## Homo sapiens Aspartate--tRNA ligase, cytoplasmic (DARS1) (entries 1 to 252 of 1260)

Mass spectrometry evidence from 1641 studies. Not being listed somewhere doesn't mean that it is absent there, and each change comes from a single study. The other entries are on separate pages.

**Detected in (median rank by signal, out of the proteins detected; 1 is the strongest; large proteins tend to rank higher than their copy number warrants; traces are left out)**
  NCI-H660 cells — #95 of 9500 (1 study)
  SNU-C5 cells (Homo sapiens with Escherichia coli) — #140 of 9100 (1 study)
  SNU-C5 cells — #140 of 8000 (1 study)
  bladder cancer cell lines — #110 of 4900 (1 study)
  differentiated neural progenitor cells — #130 of 5900 (1 study)
  JeKo-1 cells — #130 of 5500 (1 study)
  OCI-Ly1 cells — #160 of 7900 (1 study)
  U1 cells (Homo sapiens with Human immunodeficiency virus 1) — #150 of 6400 (1 study)
  cultured cancer cells — #180 of 8300 (1 study)
  lymphoma cell lines — #190 of 9100 (1 study)
  GSC456 glioblastoma stem cells — #170 of 7000 (1 study)
  SNU-423 cells — #170 of 6600 (1 study)
  low-grade serous ovarian cancer cells — #120 of 3400 (1 study)
  Hep3B2.1-7 cells — #170 of 6600 (1 study)
  WM239A cells — #180 of 7200 (1 study)
  KG-1 cells — #170 of 6000 (1 study)
  COR-L24 cells — #200 of 8500 (1 study)
  KYSE-270 cells — #210 of 8300 (1 study)
  MNT-1 cells — #180 of 5800 (2 studies, 55 to 300)
  iPSC-derived cardiac cells — #190 of 6800 (1 study)
  Ewing sarcoma xenograft tumors (Homo sapiens with Mus musculus) — #170 of 5600 (1 study)
  patient-derived tumoroids — #200 of 6600 (1 study)
  tumor pericytes — #180 of 5600 (1 study)
  TT cells — #220 of 8100 (1 study)
  HFFF2 cells (Homo sapiens with Human betaherpesvirus 5) — #210 of 6800 (1 study)
  LS180 cells — #260 of 11000 (1 study)
  TEX cells — #210 of 6800 (1 study)
  UMRC-2 cells — #120 of 2400 (1 study)
  fibroblasts (Homo sapiens with Human betaherpesvirus 5) — #210 of 6900 (1 study)
  K029A cells — #200 of 6600 (1 study)
  D283 Med cells — #250 of 9600 (1 study)
  SW1463 cells — #240 of 8600 (1 study)
  HBEC3-KT cells — #170 of 4600 (1 study)
  KBM-7 cells — #230 of 7500 (1 study)
  KG-1a cells — #200 of 6000 (1 study)
  placenta barrier model — #220 of 7000 (1 study)
  urothelial tumoroids — #160 of 3800 (1 study)
  cervical squamous cell carcinoma cells — #210 of 6300 (1 study)
  JHOC-5 cells — #220 of 6900 (2 studies, 110 to 340)
  LS1034 cells — #240 of 7900 (1 study)
  A431/CCKBR cells — #160 of 3500 (1 study)
  kidney tubular epithelial cells — #260 of 9200 (1 study)
  LGG275 astrocytoma cells — #200 of 5300 (1 study)
  HEL92.1.7 cells — #210 of 5800 (1 study)
  SK-N-BE(2) cells (Homo sapiens with Human alphaherpesvirus 3) — #200 of 5600 (1 study)
  NCI-H292 cells — #120 of 2000 (1 study)
  Mast97 cells — #260 of 8700 (1 study)
  KCNR cells — #260 of 8700 (1 study)
  urothelial tumor cells — #170 of 3700 (1 study)
  lentoid bodies — #260 of 8700 (1 study)
  urothelial cells — #240 of 7500 (1 study)
  IGROV1 cells — #200 of 5200 (1 study)
  embryoid bodies — #240 of 7200 (1 study)
  Burkitt lymphoma tumor — #200 of 4900 (1 study)
  urothelial cells (Homo sapiens with BK polyomavirus) — #250 of 7500 (1 study)
  PEER cells — #170 of 3400 (1 study)
  mammary epithelial and breast cancer cell lines — #190 of 4300 (1 study)
  SKM-1 cells — #230 of 6000 (1 study)
  MFM223 and MDA-MB-231 cells — #240 of 6900 (1 study)
  H441 cells — #260 of 7600 (3 studies, 240 to 740)
  MAST109 cells — #280 of 8700 (1 study)
  Kasumi-1 cells — #200 of 4500 (3 studies, 130 to 230)
  OKF6/TERT1 cells — #190 of 4100 (1 study)
  MOLT-4 cells — #220 of 5600 (2 studies, 210 to 240)
  SiHa cells (Homo sapiens with Human papillomavirus type 16) — #190 of 3900 (1 study)
  Ewing sarcoma cells — #260 of 7300 (1 study)
  LNCaP-abl cells — #130 of 1900 (1 study)
  ML-2 cells — #230 of 5800 (1 study)
  KM12 cells — #220 of 5500 (2 studies, 210 to 240)
  HFFF2 cells — #250 of 6700 (1 study)
  MDA-MB-468 cells — #230 of 5600 (5 studies, 130 to 310)
  RS4;11 cells — #240 of 5800 (1 study)
  UPMD2 cells — #180 of 3200 (1 study)
  WaGa cells (Homo sapiens with Merkel cell polyomavirus) — #200 of 4200 (1 study)
  ME-1 cells — #240 of 5800 (1 study)
  A549-hACE2 cells — #260 of 6700 (1 study)
  HepAD38 cells — #210 of 4400 (1 study)
  EGI-1 cells — #240 of 5800 (1 study)
  A549-hACE2 cells (Homo sapiens with Severe acute respiratory syndrome coronavirus 2) — #260 of 6700 (1 study)
  prostate tumor orthograft (Homo sapiens with Mus musculus) — #170 of 3000 (1 study)
  SD-1 cells — #240 of 5700 (1 study)
  LOUCY cells — #190 of 3600 (1 study)
  pancreatic neuroendocrine neoplasm — #270 of 7000 (1 study)
  1321N1 cells — #340 of 11000 (1 study)
  MEL202 R625G-DEG cells — #290 of 7900 (1 study)
  NB1 cells — #300 of 8300 (2 studies, 150 to 450)
  HaCaT cells (Homo sapiens with Human alphaherpesvirus 1) — #250 of 5800 (1 study)
  GAMG cells — #280 of 7000 (2 studies, 210 to 340)
  HCCLM3 cells — #250 of 5800 (1 study)
  renal proximal tubular epithelial cells (Homo sapiens with BK polyomavirus) — #290 of 7500 (1 study)
  OECM-1 cells — #270 of 6700 (1 study)
  SK-N-BE(2) cells — #270 of 6600 (2 studies, 200 to 340)
  PL-21 cells — #250 of 5700 (1 study)
  THP-1 macrophages (Homo sapiens with Vaccinia virus) — #280 of 7200 (1 study)
  H1299 cells — #280 of 7300 (3 studies, 200 to 570)
  RMG-1 cells — #170 of 2500 (1 study)
  K562 cells — #260 of 5800 (23 studies, middle half 190 to 430)
  A549 cells (Homo sapiens with Simian adenovirus Y25 with Severe acute respiratory syndrome coronavirus 2) — #270 of 6400 (1 study)
  SKOV3-IP1 cells — #270 of 6300 (1 study)
  A549 cells (Homo sapiens with Human adenovirus C serotype 5) — #250 of 5600 (1 study)
  Caco-2 cells (Homo sapiens with Severe acute respiratory syndrome coronavirus 2) — #240 of 5100 (4 studies, 200 to 770)
  cortical organoids — #240 of 4800 (5 studies, 160 to 450)
  lung microvascular endothelial cells — #230 of 4600 (1 study)
  cartilage chondrocytes — #190 of 3100 (1 study)
  Flp-In 293 cells — #300 of 7700 (1 study)
  HT-1080 cells — #240 of 5000 (5 studies, 180 to 650)
  MOLT-16 cells — #200 of 3400 (1 study)
  HL-60 cells — #230 of 4600 (6 studies, 150 to 590)
  SIG-M5 cells — #260 of 5800 (1 study)
  H1688 cells — #160 of 2200 (1 study)
  293T cells (Homo sapiens with Severe acute respiratory syndrome coronavirus 2) — #300 of 7600 (1 study)
  HEK293 Flp-In cells — #320 of 8400 (1 study)
  EOL-1 cells — #270 of 5900 (1 study)
  UPMM2 cells — #190 of 3000 (1 study)
  Mono-Mac-6 cells — #270 of 6000 (1 study)
  bone marrow leukemic blasts — #160 of 2200 (1 study)
  renal proximal tubular epithelial cells — #310 of 7500 (1 study)
  hESC-derived organoids — #300 of 7200 (1 study)
  C1R cells — #170 of 2200 (1 study)
  ERα-CALUX cells — #250 of 4700 (1 study)
  OV81.2 cells — #310 of 7200 (1 study)
  SU.86.86 cells — #320 of 7900 (1 study)
  medulloblastoma tumor — #330 of 8300 (1 study)
  CaOV3 cells — #260 of 5000 (1 study)
  T-REx-293 cells — #310 of 7100 (2 studies, 180 to 430)
  NCI-H23 cells — #270 of 5400 (2 studies, 200 to 340)
  vertebra bone marrow — #270 of 5400 (1 study)
  A-498 cells — #270 of 5300 (2 studies, 210 to 320)
  OVSAHO cells — #260 of 5000 (1 study)
  OCI-AML5 cells — #280 of 5900 (1 study)
  MV4-11 cells — #290 of 6300 (6 studies, 230 to 420)
  stem cell-derived cerebral organoids — #270 of 5600 (1 study)
  U-937 cells — #260 of 4900 (7 studies, 170 to 390)
  iPSC-derived cardioids — #250 of 4600 (1 study)
  NCI-H1568 cells — #310 of 7200 (1 study)
  BJ-5ta cells — #300 of 6400 (1 study)
  HPB-ALL cells — #210 of 3200 (1 study)
  MM6 cells — #290 of 5900 (1 study)
  cerebral organoids — #270 of 5400 (9 studies, middle half 220 to 420)
  RKO cells — #270 of 5200 (9 studies, middle half 260 to 290)
  A1847 cells — #250 of 4400 (1 study)
  SCC13 cells — #250 of 4400 (1 study)
  MOLM-13 cells — #260 of 4800 (4 studies, 37 to 480)
  NCI-H838 cells — #210 of 3100 (1 study)
  pelvis bone marrow — #280 of 5500 (1 study)
  Ramos cells — #250 of 4500 (5 studies, 130 to 420)
  NB4 cells — #260 of 4900 (2 studies, 240 to 290)
  SET-2 cells — #290 of 5900 (1 study)
  BT-549 cells — #290 of 5900 (4 studies, 250 to 560)
  Panc 10.05 cells — #280 of 5500 (1 study)
  nasal mucosa — #240 of 4000 (1 study)
  293T cells — #280 of 5400 (2 studies, 260 to 300)
  iPS cells — #220 of 3400 (5 studies, 210 to 360)
  SH-SY5Y cells — #320 of 7100 (16 studies, middle half 260 to 380)
  ES-2 cells — #260 of 4800 (1 study)
  THP-1 cells (Homo sapiens with Semliki Forest virus) — #270 of 4900 (1 study)
  gastric cancer cell lines — #330 of 7500 (1 study)
  HPAF-II cells — #200 of 2700 (3 studies, 190 to 290)
  OCI-AML2 cells — #280 of 5200 (2 studies, 250 to 300)
  Merkel cell carcinoma xenograft tumor (Homo sapiens with Mus musculus) — #400 of 11000 (1 study)
  CCRF-CEM cells — #230 of 3600 (1 study)
  IMR-90 cells — #330 of 7500 (1 study)
  UPMM3 cells — #220 of 3200 (1 study)
  cultured breast cell line — #320 of 6900 (1 study)
  HAP1 cells — #330 of 7000 (11 studies, middle half 280 to 380)
  MRC-5 cells (Homo sapiens with Simian adenovirus Y25 with Severe acute respiratory syndrome coronavirus 2) — #300 of 5900 (1 study)
  medulloblastoma — #340 of 7700 (2 studies, 320 to 370)
  U251 cells — #290 of 5400 (3 studies, 210 to 350)
  SaOS-2 cells — #290 of 5400 (2 studies, 160 to 410)
  SW480 cells — #320 of 6500 (9 studies, middle half 210 to 360)
  OMM2.3 cells — #230 of 3300 (1 study)
  AsPC-1 cells — #250 of 4000 (3 studies, 240 to 480)
  articular chondrocytes — #340 of 7200 (1 study)
  exocrine pancreas — #310 of 5800 (2 studies, 250 to 370)
  OCI-AML3 cells — #270 of 4300 (3 studies, 260 to 440)
  PLB-985 cells — #310 of 5900 (1 study)
  RC-K8 cells — #360 of 7800 (1 study)
  TIG-3 cells — #330 of 6700 (1 study)
  UT-7 cells — #310 of 5900 (1 study)
  liver sinusoidal endothelial cells — #340 of 6800 (1 study)
  MCF7-TR cells — #230 of 3100 (1 study)
  PNT1A cells — #300 of 5300 (1 study)
  trophectoderm-like cells — #380 of 8600 (1 study)
  SW480 and SW620 cells — #250 of 3700 (1 study)
  MKL-1 cells (Homo sapiens with Merkel cell polyomavirus) — #260 of 3900 (1 study)
  retinal pigment epithelium — #350 of 7100 (1 study)
  LNCaP cells — #290 of 5000 (8 studies, middle half 270 to 380)
  anterior lens capsule — #310 of 5500 (1 study)
  P12-ICHIKAWA cells — #240 of 3300 (1 study)
  SW620 cells — #300 of 5000 (6 studies, 240 to 460)
  KURAMOCHI cells — #300 of 5100 (1 study)
  SK-MEL-28 cells — #350 of 7000 (2 studies, 220 to 480)
  U2OS cells — #290 of 4800 (20 studies, middle half 200 to 390)
  jejunal enteroids — #340 of 6700 (1 study)
  HEK293T cells — #300 of 5100 (48 studies, middle half 240 to 420)
  iPSC-derived midbrain progenitor cells — #340 of 6700 (1 study)
  HUVEC-CS cells — #330 of 5900 (1 study)
  imBMEP-A cells — #250 of 3500 (1 study)
  dentate gyrus — #300 of 4900 (1 study)
  DKFZ-BT66 cells — #320 of 5700 (1 study)
  enteroids — #340 of 6300 (1 study)
  Patu-T cells — #230 of 2800 (1 study)
  induced pluripotent stem cells — #360 of 7000 (20 studies, middle half 270 to 540)
  luminal progenitor cells — #330 of 5800 (1 study)
  ovarian clear cell carcinoma cells — #340 of 6100 (1 study)
  iPSC-derived neural cells — #400 of 8300 (1 study)
  LNCaP AI cells — #360 of 6700 (1 study)
  Huh7 cells (Homo sapiens with SARS coronavirus) — #350 of 6500 (1 study)
  limbal epithelial stem cells — #280 of 4100 (1 study)
  HFF-1 cells (Homo sapiens with Human betaherpesvirus 5) — #310 of 5100 (1 study)
  ovarian tumor — #380 of 7300 (3 studies, 290 to 660)
  H4 neuroglioma cells — #260 of 3500 (1 study)
  iPSC-derived podocytes — #260 of 3400 (1 study)
  CD34+ hematopoietic stem/progenitor cells — #370 of 7000 (1 study)
  BT-20 cells — #350 of 6000 (2 studies, 310 to 380)
  AGS cells — #320 of 5300 (3 studies, 320 to 460)
  N/TERT keratinocytes — #310 of 4700 (1 study)
  DKFZ-BT40 cells — #340 of 5600 (1 study)
  A673 cells — #350 of 5900 (2 studies, 260 to 430)
  decidua — #200 of 1900 (1 study)
  RD cells (Homo sapiens with Enterovirus A71) — #230 of 2600 (1 study)
  CHLA-266 cells — #240 of 2700 (1 study)
  PL45 cells — #230 of 2500 (1 study)
  Hs 578T cells — #340 of 5600 (2 studies, 330 to 350)
  Caki-2 cells — #210 of 2100 (2 studies, 180 to 240)
  PC-3 cells — #350 of 5800 (10 studies, middle half 230 to 430)
  Calu-3 cells (Homo sapiens with Severe acute respiratory syndrome coronavirus 2) — #400 of 7400 (4 studies, 260 to 480)
  HepG2 cells — #360 of 6000 (20 studies, middle half 230 to 530)
  Ishikawa cells — #340 of 5400 (2 studies, 260 to 420)
  MCF7 and T47D cells — #400 of 7400 (1 study)
  U-87 MG cells — #330 of 5200 (4 studies, 210 to 970)
  BPH1 cells — #180 of 1600 (1 study)
  UM-UC-3 cells — #300 of 4100 (2 studies, 270 to 330)
  HFFF-TERT fibroblasts (Homo sapiens with Human betaherpesvirus 5) — #390 of 7000 (2 studies, 370 to 410)
  HMy2.C1R cells — #410 of 7700 (1 study)
  HCT116 cells — #330 of 4900 (33 studies, middle half 250 to 460)
  cartilage — #120 of 620 (1 study)
  EBC-1 cells — #330 of 5000 (2 studies, 200 to 460)
  SW1710 cells — #240 of 2500 (1 study)
  NIH:OVCAR-3 cells — #330 of 4900 (1 study)
  GP2d cells — #370 of 6200 (1 study)
  activated CD4+ T cells — #280 of 3400 (1 study)
  Flp-In T-REx 293 cells — #430 of 8300 (1 study)
  MDA-MB-231-LM2 cells — #350 of 5600 (1 study)
  neural stem cell spheroids — #240 of 2600 (1 study)
  Purkinje cells — #280 of 3400 (1 study)
  BT12 cells — #230 of 2400 (1 study)
  lymphoblastoid cells — #290 of 3600 (2 studies, 250 to 320)
  NCI-H1975 cells — #350 of 5500 (2 studies, 200 to 500)
  brain microvascular endothelial cells — #350 of 5300 (3 studies, 300 to 1000)
  acute myeloid leukemia cells — #310 of 4300 (1 study)
  143B cells — #320 of 4500 (1 study)